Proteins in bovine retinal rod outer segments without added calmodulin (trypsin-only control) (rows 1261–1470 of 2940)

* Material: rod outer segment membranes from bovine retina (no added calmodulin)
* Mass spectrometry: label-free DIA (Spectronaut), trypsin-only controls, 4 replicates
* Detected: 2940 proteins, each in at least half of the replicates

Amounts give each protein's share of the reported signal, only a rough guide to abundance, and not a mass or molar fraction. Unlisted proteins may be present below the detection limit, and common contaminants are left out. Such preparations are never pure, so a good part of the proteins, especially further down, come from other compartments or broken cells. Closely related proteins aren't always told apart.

* SSR4 (Translocon-associated protein subunit delta) [Q2TBX5] | 65 ppm
* APP (Amyloid-beta A4 protein) [A0A3Q1LUG2] | 65 ppm
* ANO6 (Anoctamin) [A0A3Q1MUY3] | 65 ppm
* ADAM9 (ADAM metallopeptidase domain 9) [A0A3Q1M4H2] | 65 ppm
* SET (SET nuclear oncogene) [Q2TBR3] | 65 ppm
* BLVRB (Flavin reductase (NADPH)) [P52556] | 65 ppm
* SORT1 (Sortilin) [A0A3Q1MFM8] | 64 ppm
* PTGR2 (Prostaglandin reductase 2) [Q32L99] | 64 ppm
* OXR1 (Oxidation resistance protein 1) [A5PKL1] | 64 ppm
* LAMP5 (Lysosome-associated membrane glycoprotein 5) [A4FV27] | 64 ppm
* F1MYF2 | 64 ppm
* CMPK1 (UMP-CMP kinase) [Q2KIW9] | 64 ppm
* TM9SF4 (Transmembrane 9 superfamily member 4) [A5D7E2] | 64 ppm
* PSMB1 (Proteasome subunit beta type-1) [Q2TBX6] | 64 ppm
* KCNV2 (Potassium voltage-gated channel subfamily V member 2) [E1BII8] | 64 ppm
* RPS14 (Small ribosomal subunit protein uS11) [A0A3Q1MCJ7] | 64 ppm
* NUCKS1 (Nuclear ubiquitous casein and cyclin-dependent kinase substrate 1) [Q29S11] | 64 ppm
* DNAJB11 (DnaJ homolog subfamily B member 11) [Q3ZBA6] | 64 ppm
* AKR7A2 (Aldo-keto reductase family 7 member A2) [A0A3Q1MNN2] | 64 ppm
* ARPC5L (Actin-related protein 2/3 complex subunit 5-like protein) [Q5E963] | 64 ppm
* LIN7B (Protein lin-7 homolog B) [Q2KIB6] | 63 ppm
* GPX4 (Phospholipid hydroperoxide glutathione peroxidase) [Q9N2J2] | 63 ppm
* DHRS7B (Dehydrogenase/reductase SDR family member 7B) [Q3T0R4] | 63 ppm
* TPT1 (Translationally-controlled tumor protein) [Q5E984] | 63 ppm
* EIF4H (Eukaryotic translation initiation factor 4H) [Q1JPH6] | 63 ppm
* KIF5C (Kinesin-like protein) [F6RAG5] | 63 ppm
* IQSEC1 (IQ motif and Sec7 domain ArfGEF 1) [A0A3Q1LYP5] | 63 ppm
* RNH1 (Ribonuclease inhibitor) [Q3SZN8] | 63 ppm
* MAPK3 (Mitogen-activated protein kinase) [A0A3Q1MNN7] | 63 ppm
* USP14 (Ubiquitin carboxyl-terminal hydrolase 14) [Q0IIF7] | 63 ppm
* SACM1L (Phosphatidylinositol-3-phosphatase SAC1) [A6QL88] | 63 ppm
* ASNS (Asparagine synthetase [glutamine-hydrolyzing]) [Q1LZA3] | 62 ppm
* A0A3Q1MZJ6 | 62 ppm
* GRAMD1B (GRAM domain containing 1B) [A0A3Q1LM52] | 62 ppm
* VPS37C (VPS37C subunit of ESCRT-I) [E1BC70] | 62 ppm
* SGTA (Small glutamine-rich tetratricopeptide repeat-containing protein alpha) [Q32LM2] | 62 ppm
* NDUFB1 (NADH dehydrogenase [ubiquinone] 1 beta subcomplex subunit 1) [Q02378] | 62 ppm
* ACO1 (Cytoplasmic aconitate hydratase) [Q0VCU1] | 62 ppm
* VPS45 (Vacuolar protein sorting-associated protein 45) [F1MDA6] | 62 ppm
* F1MGE1 | 62 ppm
* GAD2 (Glutamate decarboxylase 2) [F1N6X2] | 62 ppm
* TNR (Tenascin-R) [E1BKN2] | 62 ppm
* DLG1 (Disks large homolog 1) [A0A3Q1MEA2] | 62 ppm
* USP5 (Ubiquitin carboxyl-terminal hydrolase) [F1N3P2] | 62 ppm
* TCP1 (T-complex protein 1 subunit alpha) [Q32L40] | 62 ppm
* TLN2 (Talin 2) [F1MQI1] | 62 ppm
* LRRC24 (Leucine-rich repeat-containing protein 24) [A4IFI5] | 61 ppm
* RPS6 (Small ribosomal subunit protein eS6) [Q5E995] | 61 ppm
* PRKAR1A (cAMP-dependent protein kinase type I-alpha regulatory subunit) [P00514] | 61 ppm
* CUX1 (Protein CASP) [A0A3Q1LLJ6] | 61 ppm
* GART (Trifunctional purine biosynthetic protein adenosine-3) [Q59A32] | 61 ppm
* VAMP4 (Vesicle-associated membrane protein 4) [Q32L97] | 61 ppm
* DAB2IP (DAB2 interacting protein) [A0A3Q1LIQ5] | 61 ppm
* UBE2V2 (Ubiquitin-conjugating enzyme E2 variant 2) [Q3SZ43] | 61 ppm
* ECI1 (Enoyl-CoA delta isomerase 1, mitochondrial) [F1MTT7] | 61 ppm
* AK2 (Adenylate kinase 2, mitochondrial) [P08166] | 61 ppm
* EGFR (Receptor protein-tyrosine kinase) [A0A3Q1MHB0] | 61 ppm
* MTARC2 (Mitochondrial amidoxime reducing component 2) [Q1LZH1] | 61 ppm
* CARTPT (Cocaine- and amphetamine-regulated transcript protein) [Q68RJ9] | 61 ppm
* ACLY (ATP-citrate synthase) [Q32PF2] | 61 ppm
* NAP1L4 (Nucleosome assembly protein 1-like 4) [Q2TA40] | 61 ppm
* ABI1 (Abl interactor 1) [A0A3Q1LQX9] | 61 ppm
* RPL32 (Large ribosomal subunit protein eL32) [Q3SZQ6] | 61 ppm
* CLIP2 (CAP-Gly domain containing linker protein 2) [A0A3Q1N033] | 60 ppm
* LPCAT1 (Lysophosphatidylcholine acyltransferase 1) [F1MTK4] | 60 ppm
* ACBD7 (Acyl-CoA-binding domain-containing protein 7) [Q3SZF0] | 60 ppm
* GLRX5 (Glutaredoxin-related protein 5, mitochondrial) [A6QLZ6] | 60 ppm
* SVIP (Small VCP/p97-interacting protein) [A0A3Q1NDL5] | 60 ppm
* AGPS (Alkylglycerone-phosphate synthase) [A0A3Q1NBU3] | 60 ppm
* G3N016 | 60 ppm
* KIFAP3 (Kinesin associated protein 3) [A0A3Q1MPT0] | 60 ppm
* PLXNB1 (Plexin B1) [E1B7F6] | 60 ppm
* DNM3 (Dynamin-3) [A0A3Q1MIC9] | 60 ppm
* PPM1E (Protein phosphatase 1E) [F1N580] | 59 ppm
* DYNC1LI1 (Dynein light intermediate chain) [Q2KII9] | 59 ppm
* KCNJ5 (G protein-activated inward rectifier potassium channel 4) [F1MYR9] | 59 ppm
* ABCD3 (ATP binding cassette subfamily D member 3) [A0A3Q1LG95] | 59 ppm
* EEF1G (Elongation factor 1-gamma) [Q3SZV3] | 59 ppm
* RAB30 (Ras-related protein Rab-30) [Q17QB7] | 59 ppm
* JAM3 (Junctional adhesion molecule C) [A7YW22] | 59 ppm
* NCLN (Nicalin) [A0A3Q1NCG7] | 59 ppm
* THOP1 (Thimet oligopeptidase) [Q1JPJ8] | 58 ppm
* PEX11B (Peroxisomal membrane protein 11B) [Q148K5] | 58 ppm
* SQOR (Sulfide:quinone oxidoreductase, mitochondrial) [F1MKF8] | 58 ppm
* LZIC (Protein LZIC) [A0A3Q1MDG9] | 58 ppm
* MGLL (Monoglyceride lipase) [A0A3Q1MFP1] | 58 ppm
* FAM162A (Protein FAM162A) [Q2NKR7] | 58 ppm
* DBN1 (Drebrin) [A0A3S5ZP47] | 58 ppm
* CLCC1 (Chloride channel CLIC-like protein 1) [Q1LZF8] | 58 ppm
* RPS26 (Small ribosomal subunit protein eS26) [Q56JV1] | 58 ppm
* MFAP3L (Microfibrillar-associated protein 3-like) [E1BB44] | 58 ppm
* ACTR3 (Actin-related protein 3) [P61157] | 58 ppm
* CPLX4 (Complexin 4) [E1BEG6] | 58 ppm
* ERMP1 (Endoplasmic reticulum metallopeptidase 1) [F1MI95] | 58 ppm
* TSG101 (TSG101 protein) [A3KN51] | 58 ppm
* UBR4 (Ubiquitin protein ligase E3 component n-recognin 4) [E1BHT5] | 58 ppm
* CAPNS1 (Calpain small subunit 1) [P13135] | 57 ppm
* USO1 (General vesicular transport factor p115) [P41541] | 57 ppm
* ANP32E (Acidic leucine-rich nuclear phosphoprotein 32 family member) [Q0VCH0] | 57 ppm
* DDX3X (RNA helicase) [G3MWJ8] | 57 ppm
* ARPC4 (Actin-related protein 2/3 complex subunit 4) [Q148J6] | 57 ppm
* AGPAT5 (1-acylglycerol-3-phosphate O-acyltransferase 5) [A0A3S5ZPU2] | 57 ppm
* FKBP3 (Peptidyl-prolyl cis-trans isomerase FKBP3) [P26884] | 57 ppm
* MAPRE2 (Microtubule-associated protein RP/EB family member 2) [Q3SZP2] | 57 ppm
* ABI2 (Abl interactor 2) [A0A3Q1M4C1] | 57 ppm
* MSI2 (Musashi RNA binding protein 2) [A0A3Q1LVY4] | 57 ppm
* PSMD3 (26S proteasome non-ATPase regulatory subunit 3) [Q2KJ46] | 57 ppm
* CMTM7 (CKLF-like MARVEL transmembrane domain containing 7) [Q1JQ95] | 57 ppm
* PTGDS (Prostaglandin-H2 D-isomerase) [O02853] | 57 ppm
* CSRP2 (Cysteine and glycine-rich protein 2) [Q32LE9] | 57 ppm
* NDUFB7 (NADH dehydrogenase [ubiquinone] 1 beta subcomplex subunit 7) [Q02368] | 56 ppm
* PRKD3 (Serine/threonine-protein kinase) [E1B7L9] | 56 ppm
* PGM2L1 (PGM2L1 protein) [A5PKH8] | 56 ppm
* RAP1GDS1 (RAP1, GTP-GDP dissociation stimulator 1) [Q2KIA8] | 56 ppm
* GFRA2 (GDNF family receptor alpha-2) [Q5E9X0] | 56 ppm
* ADGRL3 (Adhesion G protein-coupled receptor L3) [O97827] | 56 ppm
* SSBP1 (Single-stranded DNA-binding protein, mitochondrial) [Q32PB0] | 56 ppm
* RAP2C (Ras-related protein Rap-2c) [Q08DI5] | 56 ppm
* PADI2 (Peptidyl arginine deiminase 2) [F1N048] | 56 ppm
* NQO1 (NAD(P)H dehydrogenase [quinone] 1) [A0A3Q1MK02] | 56 ppm
* ANK1 (Ankyrin-1) [A0A3Q1NCL2] | 56 ppm
* TMED5 (Transmembrane emp24 domain-containing protein 5) [Q2KJ84] | 56 ppm
* BRK1 (Protein BRICK1) [A8YXX8] | 55 ppm
* CNGA3 (Cyclic nucleotide-gated channel alpha-3) [Q29441] | 55 ppm
* CSAD (Cysteine sulfinic acid decarboxylase) [E1BP41] | 55 ppm
* ACBD5 (Acyl-CoA-binding domain-containing protein 5) [A0A3Q1MY50] | 55 ppm
* UBE2V1 (Ubiquitin-conjugating enzyme E2 variant 1) [Q3SZ52] | 55 ppm
* ATOX1 (Copper transport protein ATOX1) [Q3T0E0] | 55 ppm
* SERPINB6 (Serpin B6) [O02739] | 55 ppm
* MAP2K1 (Dual specificity mitogen-activated protein kinase kinase 1) [Q0VD16] | 55 ppm
* KCNJ14 (ATP-sensitive inward rectifier potassium channel 14) [E1BCI4] | 55 ppm
* NDUFB5 (NADH dehydrogenase [ubiquinone] 1 beta subcomplex subunit 5, mitochondrial) [Q02380] | 55 ppm
* PSMC1 (26S proteasome regulatory subunit 4) [A4FUZ3] | 55 ppm
* HS2ST1 (Heparan sulfate 2-O-sulfotransferase 1) [A0A3Q1M8D2] | 55 ppm
* RNF11 (RING finger protein 11) [Q08DI6] | 55 ppm
* F1MM17 | 55 ppm
* CRYBB3 (Beta-crystallin B3) [P19141] | 55 ppm
* RAB4A (Ras-related protein Rab-4A) [Q2TBH7] | 54 ppm
* F11R (Junctional adhesion molecule A) [Q9XT56] | 54 ppm
* PHYH (Phytanoyl-CoA dioxygenase, peroxisomal) [O18778] | 54 ppm
* SNX3 (Sorting nexin-3) [Q1RMH8] | 54 ppm
* PIP4P2 (Type 2 phosphatidylinositol 4,5-bisphosphate 4-phosphatase) [Q3SZ48] | 54 ppm
* ENAH (Protein enabled homolog) [A0A3Q1LY87] | 54 ppm
* STX6 (Syntaxin 6) [A0A3Q1MRT5] | 54 ppm
* VKORC1 (Vitamin K epoxide reductase complex subunit 1) [Q6B4J2] | 54 ppm
* LZTFL1 (Leucine zipper transcription factor-like protein 1) [Q3ZBL4] | 54 ppm
* NDUFAF2 (NADH dehydrogenase [ubiquinone] 1 alpha subcomplex assembly factor 2) [Q32P65] | 54 ppm
* MTPN (Myotrophin) [Q3T0F7] | 54 ppm
* UBE2J1 (Ubiquitin-conjugating enzyme E2 J1) [F1MBQ2] | 54 ppm
* E1BAI0 | 54 ppm
* EDIL3 (EGF-like repeat and discoidin I-like domain-containing protein 3) [A0A3Q1LZC5] | 54 ppm
* CLCN6 (Chloride channel protein) [E1BK15] | 54 ppm
* BSCL2 (Seipin) [A0A3Q1NNA0] | 53 ppm
* ATRN (Attractin) [A0A3S5ZP40] | 53 ppm
* TIMM44 (Mitochondrial import inner membrane translocase subunit TIM44) [E1B844] | 53 ppm
* F6QH17 | 53 ppm
* EIF5A (Eukaryotic translation initiation factor 5A-1) [Q6EWQ7] | 53 ppm
* F1MR86 | 53 ppm
* ACSL6 (Long-chain-fatty-acid--CoA ligase) [A0A3Q1ND65] | 53 ppm
* TFG (TFG protein) [Q3SX36] | 53 ppm
* DHRS7 (Dehydrogenase/reductase (SDR family) member 7) [Q24K14] | 53 ppm
* MAN2C1 (alpha-mannosidase) [F1MWT0] | 53 ppm
* A0A3Q1MFE2 | 53 ppm
* PSMD2 (26S proteasome non-ATPase regulatory subunit 2) [P56701] | 52 ppm
* IQGAP2 (IQ motif containing GTPase activating protein 2) [F1MTR1] | 52 ppm
* SNTB2 (Beta-2-syntrophin) [F6QN89] | 52 ppm
* SLC7A11 (Cystine/glutamate transporter) [G3N179] | 52 ppm
* PI4K2A (Phosphatidylinositol 4-kinase type 2) [A0A3Q1MBJ3] | 52 ppm
* PTP4A2 (PTP4A2 protein) [A6QL75] | 52 ppm
* PACSIN3 (Protein kinase C and casein kinase substrate in neurons 3) [E1BK71] | 52 ppm
* CDC42EP4 (CDC42 effector protein (Rho GTPase binding) 4) [A0A3Q1MPX4] | 52 ppm
* TMEM221 (Transmembrane protein 221) [E1BBA7] | 52 ppm
* NEFH (Neurofilament heavy chain) [F1MSQ6] | 52 ppm
* HDAC11 (Histone deacetylase 11) [F1MWX4] | 52 ppm
* EMC8 (ER membrane protein complex subunit 8) [Q32KL5] | 52 ppm
* ABCC1 (Multidrug resistance-associated protein 1) [Q8HXQ5] | 52 ppm
* PLP1 (Myelin proteolipid protein) [P04116] | 52 ppm
* ADCY1 (Adenylate cyclase type 1) [P19754] | 52 ppm
* CA3 (Carbonic anhydrase 3) [Q3SZX4] | 52 ppm
* DCTN1 (Dynactin subunit 1) [A0A3Q1LQT4] | 51 ppm
* BPNT1 (3'(2'),5'-bisphosphate nucleotidase 1) [A0A3Q1MCU7] | 51 ppm
* SLC9A6 (Solute carrier family 9 member A6) [A0A3Q1NA14] | 51 ppm
* AIPL1 (Aryl-hydrocarbon-interacting protein-like 1) [Q95MP1] | 51 ppm
* PPP1CC (Serine/threonine-protein phosphatase PP1-gamma catalytic subunit) [P61287] | 51 ppm
* KCNB2 (Potassium voltage-gated channel subfamily B member 2) [Q4ZHA6] | 51 ppm
* PSMC6 (Proteasome 26S subunit, ATPase 6) [F1MLV1] | 51 ppm
* ECHS1 (Enoyl-CoA hydratase, mitochondrial) [Q58DM8] | 51 ppm
* FABP3 (Fatty acid-binding protein, heart) [P10790] | 51 ppm
* ALAD (Delta-aminolevulinic acid dehydratase) [Q58DK5] | 51 ppm
* ATP6AP1 (V-type proton ATPase subunit S1) [P40682] | 51 ppm
* SLC4A1 (Anion exchange protein) [A0A3Q1MR36] | 51 ppm
* PFDN2 (Prefoldin subunit 2) [A1A4P5] | 51 ppm
* LRIT2 (Leucine rich repeat, Ig-like and transmembrane domains 2) [E1B978] | 51 ppm
* PITPNB (Phosphatidylinositol transfer protein beta isoform) [Q9TR36] | 51 ppm
* PCBP3 (Poly(rC) binding protein 3) [A0A3Q1MTU9] | 51 ppm
* GABBR2 (Gamma-aminobutyric acid type B receptor subunit 2) [F1MIZ5] | 51 ppm
* HNRNPA1 (Heterogeneous nuclear ribonucleoprotein A1) [P09867] | 51 ppm
* CADM4 (Cell adhesion molecule 4) [F1N646] | 51 ppm
* TSTD1 (Thiosulfate sulfurtransferase like domain containing 1) [F1MW03] | 51 ppm
* RRAS (RAS related) [Q2TBH2] | 51 ppm
* TIMM21 (Mitochondrial import inner membrane translocase subunit Tim21) [Q3SZV6] | 51 ppm
* TOM1L2 (Target of myb1 like 2 membrane trafficking protein) [A0A3Q1MMW1] | 51 ppm
* KCNA2 (Potassium voltage-gated channel subfamily A member 2) [F1MKB0] | 51 ppm
* BANF1 (Barrier-to-autointegration factor) [P61283] | 51 ppm
* B4GAT1 (Beta-1,4-glucuronyltransferase 1) [Q5EA01] | 50 ppm
* PSMC2 (26S proteasome regulatory subunit 7) [Q5E9F9] | 50 ppm
* TUBA8 (Tubulin alpha-8 chain) [Q2HJB8] | 50 ppm
* GUCA1B (Guanylyl cyclase-activating protein 2) [P51177] | 50 ppm
* ACOT8 (Acyl-coenzyme A thioesterase 8) [A0A3Q1N6L4] | 50 ppm
* RPS23 (Small ribosomal subunit protein uS12) [Q3T199] | 50 ppm